**Homo sapiens GMEB2 (Glucocorticoid modulatory element-binding protein 2)**

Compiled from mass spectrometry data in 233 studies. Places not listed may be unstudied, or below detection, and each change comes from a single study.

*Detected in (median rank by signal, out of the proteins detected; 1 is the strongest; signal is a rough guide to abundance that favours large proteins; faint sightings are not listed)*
  NB4 cells | no. 1000 of 6000 (1 study)
  KG-1a cells | no. 1100 of 6000 (1 study)
  Kasumi-1 cells | no. 1200 of 5900 (1 study)
  PLB-985 cells | no. 1400 of 5900 (1 study)
  ME-1 cells | no. 1400 of 5800 (1 study)
  SKM-1 cells | no. 1400 of 6000 (1 study)
  SD-1 cells | no. 1400 of 5700 (1 study)
  HEL92.1.7 cells | no. 1400 of 5800 (1 study)
  AMO-1 cells | no. 1200 of 3900 (2 studies, 720 to 1700)
  PL-21 cells | no. 1500 of 5700 (1 study)
  KG-1 cells | no. 1500 of 6000 (1 study)
  RS4;11 cells | no. 1500 of 5800 (1 study)
  ML-2 cells | no. 1500 of 5800 (1 study)
  OCI-AML2 cells | no. 1600 of 6100 (1 study)
  MM.1S cells | no. 1600 of 5900 (3 studies, 1300 to 5700)
  OCI-AML5 cells | no. 1600 of 5900 (1 study)
  EOL-1 cells | no. 1600 of 5900 (1 study)
  Mono-Mac-6 cells | no. 1600 of 6000 (1 study)
  SET-2 cells | no. 1600 of 5900 (1 study)
  OCI-AML3 cells | no. 1600 of 6000 (1 study)
  RC-K8 cells | no. 1900 of 7800 (1 study)
  SIG-M5 cells | no. 1900 of 5800 (1 study)
  UT-7 cells | no. 1900 of 5900 (1 study)
  EBC-1 cells | no. 2400 of 7100 (1 study)
  MM6 cells | no. 2200 of 5900 (1 study)
  T2 cells | no. 2000 of 4700 (1 study)
  naive T cells | no. 2200 of 5400 (1 study)
  LP-1 cells | no. 3000 of 8100 (1 study)
  OPM-2 cells | no. 3000 of 8100 (1 study)
  medulloblastoma | no. 3100 of 8200 (1 study)
  medulloblastoma tumor | no. 3100 of 8300 (1 study)
  HLE-B3 cells | no. 2300 of 4600 (1 study)
  T cells | no. 2500 of 5300 (2 studies, 1900 to 3100)
  AML cells | no. 2700 of 5800 (2 studies, 1200 to 4100)
  memory T cells | no. 2600 of 5500 (1 study)
  U937 cells | no. 2600 of 5400 (2 studies, 1800 to 3300)
  HL-60 cells | no. 2600 of 5500 (2 studies, 1600 to 3600)
  MV4-11 cells | no. 3100 of 7400 (3 studies, 1700 to 5300)
  chronic lymphocytic leukemia cells | no. 2300 of 4000 (2 studies, 2200 to 2400)
  MOLM-13 cells | no. 3200 of 7600 (2 studies, 1500 to 4900)
  SNU-C5 cells (Homo sapiens with Escherichia coli) | no. 3500 of 9100 (1 study)
  SNU-C5 cells | no. 3300 of 8000 (1 study)
  germinal vesicle oocytes | no. 3000 of 6000 (1 study)
  MFM223 and MDA-MB-231 cells | no. 3200 of 6900 (1 study)
  SK-N-BE(2) cells | no. 3400 of 7600 (1 study)
  VCaP cells | no. 3100 of 6300 (2 studies, 2800 to 3400)
  skin tumor | no. 3200 of 6500 (1 study)
  MOLT-4 cells | no. 2900 of 5600 (2 studies, 2500 to 3400)
  Ishikawa cells | no. 3300 of 6800 (1 study)
  BT-474 cells | no. 3600 of 8000 (2 studies, 2800 to 4300)
  MCF7 and T47D cells | no. 3400 of 7400 (1 study)
  AsPC-1 cells | no. 3300 of 6700 (1 study)
  peripheral blood mononuclear cells | no. 3200 of 6300 (3 studies, 3000 to 4100)
  iPSC-derived cardiomyocytes | no. 3800 of 8600 (2 studies, 2600 to 4900)
  HaCaT cells (Homo sapiens with Human alphaherpesvirus 1) | no. 3100 of 5800 (1 study)
  Jurkat cells | no. 3400 of 6800 (7 studies, 730 to 5200)
  THP-1 cells | no. 3300 of 6200 (6 studies, 1200 to 4200)
  cerebral organoids | no. 3500 of 6900 (2 studies, 2900 to 4000)
  KM12C cells | no. 3500 of 6800 (1 study)
  fibroblasts (Homo sapiens with Human betaherpesvirus 5) | no. 3500 of 6900 (1 study)
  iPSC-derived microglia | no. 3400 of 6500 (1 study)
  Ewing sarcoma xenograft tumors (Homo sapiens with Mus musculus) | no. 3200 of 5600 (1 study)
  LS1034 cells | no. 3900 of 7900 (1 study)
  IMR-90 cells | no. 3800 of 7500 (1 study)
  embryoid bodies | no. 3800 of 7200 (1 study)
  HaCaT cells | no. 4100 of 8400 (3 studies, 3200 to 5000)
  cultured breast cell line | no. 3700 of 6900 (1 study)
  SW480 cells | no. 4000 of 7900 (5 studies, 3900 to 5500)
  Merkel cell carcinoma xenograft tumor (Homo sapiens with Mus musculus) | no. 4700 of 11000 (1 study)
  LNCaP AI cells | no. 3700 of 6700 (1 study)
  cancer cell lines | no. 3700 of 6600 (1 study)
  SW620 cells | no. 3900 of 7300 (2 studies)
  MCF-7 cells | no. 4000 of 7800 (9 studies, middle half 3500 to 4400)
  HT-29 cells | no. 4400 of 9100 (3 studies, 3000 to 4900)
  mobilized peripheral blood CD34+ cells | no. 4200 of 8300 (1 study)
  KM12SM cells | no. 3800 of 6700 (1 study)
  fibroblasts | no. 3900 of 7200 (2 studies, 3500 to 4300)
  leukemic stem/progenitor cells | no. 4200 of 7800 (1 study)
  HUVEC | no. 4400 of 8900 (2 studies, 3600 to 5300)
  H460 cells | no. 3800 of 6500 (1 study)
  prostate cancer cells | no. 4600 of 9600 (1 study)
  HepG2 cells | no. 4100 of 7700 (7 studies, 3400 to 5600)
  jejunal enterocytes | no. 3700 of 6200 (1 study)
  neural stem cells | no. 4400 of 8400 (2 studies, 3300 to 5400)
  22Rv1 cells | no. 3700 of 5800 (2 studies, 2600 to 4700)
  NCI-H660 cells | no. 4700 of 9500 (1 study)
  low-grade serous ovarian carcinoma cell lines | no. 3600 of 5500 (1 study)
  SNU-387 cells | no. 3800 of 6300 (2 studies, 2700 to 5000)
  CD34+ hematopoietic stem/progenitor cells | no. 4000 of 7000 (1 study)
  choroid plexus organoids | no. 3800 of 6300 (1 study)
  pluripotent stem cells | no. 3600 of 5600 (1 study)
  head and neck squamous cell carcinoma tumor | no. 4600 of 9200 (1 study)
  THP-1 macrophages | no. 3600 of 5600 (1 study)
  DAOY cells | no. 4100 of 7000 (1 study)
  HEL cells | no. 3600 of 5500 (1 study)
  lymphoma cell lines | no. 4700 of 9100 (1 study)
  induced pluripotent stem cells | no. 4400 of 8000 (7 studies, 3400 to 5500)
  HEK293T cells | no. 4200 of 7300 (11 studies, middle half 3700 to 5100)
  A375 cells | no. 4500 of 8500 (2 studies, 4300 to 4800)
  D283 Med cells | no. 4800 of 9600 (1 study)
  KBM-7 cells | no. 4300 of 7500 (1 study)
  T-ALL cells | no. 4300 of 7500 (1 study)
  tumor | no. 3900 of 6200 (1 study)
  A-498 cells | no. 4300 of 7400 (1 study)
  HAP1 cells | no. 4600 of 8600 (3 studies, 4000 to 6200)
  HCT116 cells | no. 4300 of 7200 (9 studies, middle half 4000 to 4400)
  ovarian tumor | no. 4500 of 8100 (2 studies, 4100 to 5000)
  JeKo-1 cells | no. 3800 of 5500 (1 study)
  VL-17A cells | no. 4000 of 6100 (1 study)
  A549 cells | no. 4400 of 7500 (5 studies, 4000 to 6300)
  LS180 cells | no. 5300 of 11000 (1 study)
  foreskin fibroblasts | no. 4400 of 7200 (1 study)
  K562 cells | no. 4300 of 7200 (4 studies, 3400 to 5800)
  KYSE-270 cells | no. 4700 of 8300 (1 study)
  urothelial cells | no. 4500 of 7500 (1 study)
  SNU-423 cells | no. 4200 of 6600 (1 study)
  LM2 cells | no. 4400 of 7100 (1 study)
  urothelial cells (Homo sapiens with BK polyomavirus) | no. 4500 of 7500 (1 study)
  PANC-1 cells | no. 4600 of 7800 (3 studies, 3600 to 5800)
  1321N1 cells | no. 5500 of 11000 (1 study)
  cancer-associated fibroblasts | no. 4200 of 6400 (1 study)
  MDA-MB-231 cells | no. 5100 of 9300 (4 studies, 4600 to 6500)
  HEK293 cells | no. 4500 of 7100 (17 studies, middle half 3900 to 4600)
  RKO cells | no. 4500 of 7100 (2 studies, 3900 to 5100)
  colon organoids | no. 4600 of 7500 (1 study)
  kidney | no. 4300 of 6400 (1 study)
  LNCaP cells | no. 4700 of 7800 (2 studies, 4100 to 5400)
  A2780 cells | no. 4600 of 7300 (1 study)
  Calu-3 cells | no. 4600 of 7400 (2 studies)
  Calu-3 cells (Homo sapiens with Severe acute respiratory syndrome coronavirus 2) | no. 4700 of 7500 (2 studies, 4500 to 4800)
  renal proximal tubular epithelial cells | no. 4700 of 7500 (1 study)
  renal proximal tubular epithelial cells (Homo sapiens with BK polyomavirus) | no. 4700 of 7500 (1 study)
  neural progenitor cells | no. 4700 of 7500 (2 studies, 4400 to 5000)
  SK-MEL-28 cells | no. 5700 of 11000 (1 study)
  SU.86.86 cells | no. 4900 of 7900 (1 study)
  jejunal enteroids | no. 4500 of 6700 (1 study)
  MIA PaCa-2 cells | no. 4800 of 7800 (2 studies, 4700 to 5000)
  293T cells (Homo sapiens with Severe acute respiratory syndrome coronavirus 2) | no. 4800 of 7600 (1 study)
  TEX cells | no. 4500 of 6800 (1 study)
  A549 cells (Homo sapiens with Simian adenovirus Y25 with Severe acute respiratory syndrome coronavirus 2) | no. 4400 of 6400 (1 study)
  SW1463 cells | no. 5200 of 8600 (1 study)
  293T cells | no. 4900 of 7600 (1 study)
  MD55A3 cells | no. 4900 of 7700 (1 study)
  MelJuSo cells | no. 4600 of 6700 (1 study)
  U2OS cells | no. 5100 of 8300 (4 studies, 4400 to 5600)
  MDA-MB-468 cells | no. 5800 of 11000 (1 study)
  embryonic stem cells | no. 5300 of 9000 (3 studies, 4100 to 6200)
  gastric cancer cell lines | no. 4900 of 7500 (1 study)
  SW1990 cells | no. 4800 of 7000 (1 study)
  prostate cancer organoids | no. 4800 of 7100 (1 study)
  mesenchymal stem cells | no. 4700 of 6800 (1 study)
  QBI-293 cells | no. 4800 of 7000 (1 study)
  Caco-2 cells (Homo sapiens with Severe acute respiratory syndrome coronavirus 2) | no. 5000 of 7400 (1 study)
  DLD-1 cells | no. 5600 of 9300 (2 studies, 5100 to 6100)
  melanoma cells | no. 5000 of 7400 (1 study)
  MCF10A cells | no. 5000 of 7200 (3 studies, 4000 to 5900)
  HMC3 cells | no. 5300 of 8200 (1 study)
  BT-20 cells | no. 5300 of 8100 (1 study)
  Huh7 cells (Homo sapiens with Severe acute respiratory syndrome coronavirus 2) | no. 5100 of 7600 (1 study)
  Caco-2 cells | no. 5100 of 7400 (1 study)
  NALM-6 cells | no. 5400 of 8100 (1 study)
  HFFF-TERT fibroblasts (Homo sapiens with Human betaherpesvirus 5) | no. 5200 of 7800 (1 study)
  colorectal tumor | no. 6000 of 10000 (1 study)
  PC-3 cells | no. 5200 of 7700 (2 studies, 4200 to 6300)
  iPSC-derived neuronal cells | no. 5300 of 7600 (1 study)
  trophectoderm-like cells | no. 5600 of 8600 (1 study)
  aortic endothelial cells | no. 5600 of 8600 (1 study)
  ARPE-19 cells | no. 5500 of 8300 (1 study)
  iPSC-derived astrocytes (Homo sapiens with JC polyomavirus) | no. 5300 of 7600 (1 study)
  COR-L24 cells | no. 5600 of 8500 (1 study)
  lung | no. 6000 of 9800 (2 studies, 6000 to 6100)
  SH-SY5Y cells | no. 5900 of 9400 (4 studies, 5000 to 6400)
  brain endothelial cells | no. 5600 of 8500 (1 study)
  lung endothelial cells | no. 5700 of 8500 (1 study)
  SK-MEL-147 cells | no. 5500 of 8000 (1 study)
  NCI-H929 cells | no. 5700 of 8500 (1 study)
  kidney endothelial cells | no. 5800 of 8500 (1 study)
  iPSC-derived neural cells | no. 5700 of 8300 (1 study)
  JJN-3 cells | no. 5800 of 8400 (1 study)
  Huh7 cells | no. 5700 of 8200 (3 studies, 5100 to 6600)
  iPSC-derived macrophages | no. 6100 of 9100 (1 study)
  HT-1080 cells | no. 6100 of 8900 (1 study)

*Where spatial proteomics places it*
  nucleus | NCI-H1568 cells, NCI-H1975 cells, NCI-H2009 cells, NCI-H727 cells
  nucleosol | HCC827 cells, MCF7 cells, NCI-H322 cells

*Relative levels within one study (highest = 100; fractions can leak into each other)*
  NB4 cells 100, KG-1a cells 95, THP-1 cells 88, Kasumi-1 cells 84, down to MM6 cells 37
  SK-MEL-1 cells 100, SK-MEL-3 cells 73, SH-4 cells 54, G-361 cells 35, down to A375 cells 14
  AsPC-1 cells 100, PANC-1 cells 66, Panc 10.05 cells 45, SW1990 cells 33, down to HPAC cells 17

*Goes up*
  SARS-CoV-2 infection vs mock — primary human brain astrocytes cultured from healthy cortical tissue — 1.4× (n=3)
  HIV-1 and SARS-CoV-2 co-infection vs mock — primary human brain astrocytes cultured from healthy cortical tissue — 1.7× (n=3)
  prototypic OROV BeAn infection vs mock — brain organoids derived from human induced pluripotent stem cells — 1.6× (n=3)
  day 4 vs day 0 of neuronal differentiation — H9 human embryonic stem cells differentiating into induced neurons by NGN2 induction — 1.4× (n=2)
  day 6 vs day 0 of neuronal differentiation — H9 human embryonic stem cells differentiating into induced neurons by NGN2 induction — 1.5× (n=2)
  day 8 vs day 0 of neuronal differentiation — H9 human embryonic stem cells differentiating into induced neurons by NGN2 induction — 1.4× (n=2)
  day 10 vs day 0 of neuronal differentiation — H9 human embryonic stem cells differentiating into induced neurons by NGN2 induction — 1.4× (n=2)
  iPSC 201B7 vs parental dermal fibroblasts — human induced pluripotent stem cells 201B7 vs human dermal fibroblasts HDF1388 in culture — 2× (n=3)
  pro-fibrotic conditions (no bFGF, higher seeding density) vs control (bFGF) — decellularized extracellular matrix deposited by iPSC-derived cardiac fibroblasts — 3.9× (n=3)
  tamoxifen-resistant (TAMR) vs parental, both serum-starved and unstimulated — human MCF7 breast cancer cells — 1.5× (n=3)
  CTCF degradation by IAA (48 h) vs untreated — human SEM B-cell acute lymphoblastic leukemia cells carrying an auxin-inducible degron on CTCF — 1.4× (n=3)
  differentiated vs undifferentiated, wild type — human SH-SY5Y neuroblastoma cells — 2.8× (n=3)

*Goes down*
  bleomycin (60 ug/mL, 72 h) vs DMSO control — human A549 lung adenocarcinoma cells — 1.6× (n=5)
  EBV infection (2 days) vs uninfected — primary B cells isolated from human peripheral blood and cultured — 1.5× (n=3)
  EBV infection (4 days) vs uninfected — primary B cells isolated from human peripheral blood and cultured — 2.2× (n=3)
  EBV infection (7 days) vs uninfected — primary B cells isolated from human peripheral blood and cultured — 2.4× (n=3)
  EBV infection (14 days) vs uninfected — primary B cells isolated from human peripheral blood and cultured — 2.3× (n=3)
  EBV infection (28 days) vs uninfected — primary B cells isolated from human peripheral blood and cultured — 2.2× (n=3)
  ATP5F1B knockout vs wild type — human HEK293 cells — 1.7× (n=3)
  NDUFB10 knockout vs wild type — human HEK293T cells — 1.9× (n=3)
  replicative senescent vs proliferative — NP-40-insoluble fraction of human IMR90 lung fibroblasts — 1.5× (n=4)
  replicative senescent vs proliferative, both ATP-supplemented — NP-40-insoluble fraction of human IMR90 lung fibroblasts — 1.8× (n=4)
  replicative senescent vs proliferative — total lysate of human IMR90 lung fibroblasts — 5.4× (n=4)
  Ngn2-induced neurons (18 days) vs hiPSCs — human hiPSC-derived Ngn2-induced neurons vs human hiPSCs — 8.8× (n=2)
  day 60 vs day 5 of maturation, wild type — human iPSC-derived cardiomyocytes — 2.1× (n=3)
  day 17 of differentiation vs day 0 — human induced pluripotent stem cells differentiated into keratinocytes in culture — 1.8× (n=5)
  day 28 of neuronal differentiation vs undifferentiated iPSCs — human KOLF2.1J iPSCs differentiated into neurons in culture — 6× (n=5)
  day 9 of differentiation vs day 0 iPSCs — human Ff-I01 iPSCs differentiated into hepatocyte-like cells in 2D culture — 1.7× (n=3)
  day 11 of differentiation vs day 0 iPSCs — human Ff-I01 iPSCs differentiated into hepatocyte-like cells in 2D culture — 1.8× (n=3)
  day 13 of differentiation vs day 0 iPSCs — human Ff-I01 iPSCs differentiated into hepatocyte-like cells in 2D culture — 2.2× (n=3)
  day 17 of differentiation vs day 0 iPSCs — human Ff-I01 iPSCs differentiated into hepatocyte-like cells in 2D culture — 4.1× (n=2)
  day 21 of differentiation vs day 0 iPSCs — human Ff-I01 iPSCs differentiated into hepatocyte-like cells in 2D culture — 4.6× (n=3)
  RNF19B activation vs non-targeting control, both after CTL019 CAR-T cells — human JeKo-1 mantle cell lymphoma cells with CRISPR activation — 1.9× (n=3)
  10 nM R1881 vs ethanol vehicle — human LNCaP cells grown in charcoal-stripped serum medium — 1.7× (n=3)
  palbociclib (7 days) vs DMSO, in serum-containing medium — human MDA-MB-231 breast cancer cells — 1.6× (n=2)
  palbociclib (7 days) vs DMSO, serum-free medium for the last 24 h — human MDA-MB-231 breast cancer cells — 1.6× (n=3)
  RMC-7977 (168 h) vs DMSO — human PANC-1 pancreatic cancer cells — 1.7× (n=3)
  JWJ-01-306 (5 days) vs DMSO — human pancreatic ductal adenocarcinoma cells — 3.9× (n=3)
  PC3 prostate cancer cells vs benign RWPE-1 cells, both in MEM — human PC3 prostate cancer cells vs human RWPE-1 benign prostate epithelial cells — 2× (n=3)
  FT671 vs DMSO, undifferentiated — human SH-SY5Y neuroblastoma cells — 2× (n=3)
  differentiation for 10 days vs undifferentiated, wild type — human SH-SY5Y neuroblastoma cells — 1.5× (n=3)
  temozolomide for 6 days vs untreated — human U251 glioblastoma cells under continuous temozolomide treatment — 1.8× (n=5)
  reconditioning with whole blood vs decellularized — tissue-engineered human veins — 1.4× (n=15)

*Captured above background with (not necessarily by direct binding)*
  anti-PD-L1 proximity biotinylation pull-down vs IgG1 isotype control — streptavidin pull-downs of surface proximity-biotinylated proteins from human BLM melanoma cells — 3× (n=3)
  PIH1D1 BioID vs EGFP BioID, with FBS — streptavidin pull-downs of BioID-labelled proteins from human Flp-In T-REx 293 cells — quantified only in PIH1D1 FBS (n=3)
  METTL3-BirA* (C-terminal) pull-down vs NLS-BirA* — streptavidin BioID pull-downs from human HEK293 T-REx Flp-In cells — 2.9× (n=4)
  IQGAP3 promoter region 2 DNA pull-down vs control pull-down — biotinylated DNA pull-downs from nuclear extracts of human glioblastoma stem cells — quantified only in promoter region 2 (n=2)
  BirA*-PHF21A pull-down vs BirA*-NLS — streptavidin pull-downs from human HEK293T cells transiently expressing BirA* fusion proteins — 6.5× (n=3)
  TRMT112-BirA* pull-down vs BirA* alone — BioID streptavidin pull-downs from human HEK293T cells — 3.3× (n=5)
  TRMT112-BirA* pull-down vs eGFP-BirA* — BioID streptavidin pull-downs from human HEK293T cells — 2.8× (n=5)
  MAFG miniTurbo pull-down (DMSO) vs NLS-miniTurbo control — streptavidin pull-downs of biotinylated proteins from human HEK293T cells expressing miniTurbo fusions — 8.9× (n=2)
  ZNF746 miniTurbo pull-down (DMSO) vs NLS-miniTurbo control — streptavidin pull-downs of biotinylated proteins from human HEK293T cells expressing miniTurbo fusions — quantified only in ZNF746 DMSO (n=3)
  IRF9-TurboID vs TurboID-GFP, both with IFN-α2 for 20 min — streptavidin pull-downs of biotinylated proteins from human MRC-5/hTERT lung fibroblasts expressing TurboID fusions — 4.9× (n=3)
  C/EBPα p42-BirA vs BirA alone — neutravidin pull-downs of biotinylated proteins from human NB4 cells expressing BirA ligase — 3.7× (n=8)
  C/EBPα p30-BirA vs BirA alone — neutravidin pull-downs of biotinylated proteins from human NB4 cells expressing BirA ligase — 4× (n=4)

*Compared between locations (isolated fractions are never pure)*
  HT-29 cells vs iPSCs — Homo sapiens — 1.5× higher (n=3)
  nucleus vs cytosol — human neural stem cells — 1.6× lower (n=4)